Title: Mus musculus Tmem121b (Transmembrane protein 121B)

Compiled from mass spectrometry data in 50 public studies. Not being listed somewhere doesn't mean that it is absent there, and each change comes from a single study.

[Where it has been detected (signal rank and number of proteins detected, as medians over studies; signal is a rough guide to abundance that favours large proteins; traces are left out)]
• dentate gyrus; no. 2100 of 4700 (1 study)
• cerebral cortex; no. 2500 of 6300 (9 studies, middle half 1700 to 2700)
• hippocampus; no. 2800 of 5900 (14 studies, middle half 2600 to 3000)
• prefrontal cortex; no. 3100 of 5600 (4 studies, 2900 to 3300)
• brain; no. 3300 of 6200 (16 studies, middle half 2500 to 4000)
• striatum; no. 3100 of 5200 (4 studies, 1800 to 5400)
• hippocampal neurons; no. 4100 of 8000 (1 study)
• cortex; no. 4300 of 6700 (1 study)
• primary neurons; no. 5100 of 9200 (1 study)

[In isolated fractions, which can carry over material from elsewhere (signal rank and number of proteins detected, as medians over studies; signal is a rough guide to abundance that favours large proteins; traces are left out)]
• hippocampus, synaptosomes; no. 1600 of 6600 (2 studies, 1100 to 2200)
• cerebral cortex, synaptosomes; no. 2000 of 8100 (1 study)

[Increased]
• brain of C57BL/6J mice; 4 weeks vs 1 week of age: 2.8x (n=9)

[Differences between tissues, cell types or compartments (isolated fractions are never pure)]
• Mus musculus; hippocampus vs cerebral cortex: 1.5x lower (n=16)